# H2ac20 Histone H2A type 2-C, Mus musculus [Q64523]

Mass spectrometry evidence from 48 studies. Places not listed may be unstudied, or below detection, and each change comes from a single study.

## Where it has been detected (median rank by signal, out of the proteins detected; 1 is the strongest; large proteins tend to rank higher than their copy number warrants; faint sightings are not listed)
* immortalized macrophages [#5 of 4900 (1 study)]
* colon (Mus musculus with Citrobacter rodentium) [#11 of 4700 (1 study)]
* prostate [#13 of 3100 (2 studies, 8 to 18)]
* gastric epithelial cells [#48 of 4400 (1 study)]
* intestinal crypt (Paneth cell-enriched) [#23 of 1000 (1 study)]
* glomerulus [#66 of 7400 (2 studies, 3 to 130)]
* granulosa cells [#52 of 3200 (1 study)]
* Th2 cells [#78 of 7100 (1 study)]
* intestinal villus [#41 of 1000 (1 study)]
* B cells [#150 of 7000 (2 studies, 100 to 190)]
* bronchoalveolar lavage fluid [#89 of 1100 (1 study)]
* cortical GFP-negative cells [#200 of 3200 (1 study)]
* Pfa1 embryonic fibroblasts [#210 of 1900 (1 study)]
* frontal cortex [#360 of 4200 (1 study)]
* RAW264.7 cells [#380 of 3800 (2 studies, 36 to 720)]
* intestinal smooth muscle [#200 of 960 (1 study)]
* lineage-negative bone marrow cells [#560 of 4000 (1 study)]
* cultured hippocampal neurons [#680 of 4400 (1 study)]
* quadriceps muscle [#770 of 3600 (1 study)]
* cardiomyocytes [#980 of 5500 (1 study)]
* spinal cord [#620 of 2100 (2 studies, 64 to 1200)]
* brainstem [#1300 of 3300 (1 study)]
* small intestine epithelium [#2000 of 4900 (1 study)]
* thymus [#2800 of 8000 (1 study)]
* T cells [#3000 of 7400 (1 study)]
* hippocampal graft (Homo sapiens with Mus musculus) [#3000 of 7600 (1 study)]
* prefrontal cortex [#2800 of 6200 (1 study)]
* colon epithelial cells [#2900 of 6200 (2 studies, 1400 to 4500)]
* retina [#4400 of 7300 (1 study)]
* colon epithelium (Mus musculus with Citrobacter rodentium) [#4200 of 6300 (1 study)]
* testis [#5500 of 8600 (1 study)]

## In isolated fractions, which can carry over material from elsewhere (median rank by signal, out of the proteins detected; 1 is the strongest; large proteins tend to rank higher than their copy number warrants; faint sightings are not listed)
* liver, membranes [#22 of 3500 (1 study)]
* pancreas, soluble fraction [#24 of 4000 (1 study)]
* lung, extracellular vesicles [#26 of 2600 (1 study)]
* MC38 cells, culture medium [#48 of 1800 (1 study)]
* liver, extracellular matrix [#120 of 2800 (1 study)]
* heart, decellularized extracellular matrix [#160 of 2600 (1 study)]
* tail tendon, high salt/SDS extract [#190 of 1100 (1 study)]
* tail tendon, soluble fraction [#570 of 2600 (1 study)]
* striatum, synaptosomes [#2200 of 7800 (1 study)]

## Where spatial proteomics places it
* nucleus [liver, RAW264.7 cells]

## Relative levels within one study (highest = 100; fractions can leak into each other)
* intestinal villus 100, intestinal crypt (Paneth cell-enriched) 99, intestinal smooth muscle 23

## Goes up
* Myc knockout vs control [splenic follicular B cells from mice, sorted and activated in culture with anti-IgM and IL-4 for 24 h]: 1.5x (n=3)
* 24 h starvation vs untreated [cultured Kras-driven mouse cancer cells (PMXS vector control line)]: 1.3x (n=3)
* DSS colitis day 38 vs healthy [decellularized extracellular matrix of colon from mice]: 4x (n=5)
* CYLD-deficient vs wild-type, day 4 of reprogramming [mouse embryonic fibroblasts and early iPSC colonies during reprogramming with Yamanaka factors]: 2.2x (n=3)

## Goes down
* activated vs naive [primary B cells from mouse lymph nodes]: quantified only in Naive (n=3)
* LPS and IL-4 (24 h) vs naive [CD19+ B cells sorted from lymph nodes of adult C57BL/6 mice]: 340x (n=3)
* anti-CD40 (40 h) vs naive [B cells purified from lymph nodes of adult C57BL/6 mice]: 36x (n=3)
* anti-CD40 + IL-4 (40 h) vs naive [B cells purified from lymph nodes of adult C57BL/6 mice]: 620x (n=3)
* anti-IgM (40 h) vs naive [B cells purified from lymph nodes of adult C57BL/6 mice]: 52x (n=3)
* anti-IgM + anti-CD40 (40 h) vs naive [B cells purified from lymph nodes of adult C57BL/6 mice]: 66x (n=3); this study has 2 more such comparisons
* cycloheximide (9 h) vs untreated (9 h) [cultured early preimplantation embryos of mice]: 1.8x (n=2)

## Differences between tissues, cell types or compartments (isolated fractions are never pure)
* GFP-positive interneurons vs GFP-negative cells, both from sham mice [Mus musculus]: 11x lower (n=6)
* crypt region (Paneth cell-enriched) vs smooth muscle [laser-capture microdissected regions of mouse small intestine]: 4.5x higher (n=3)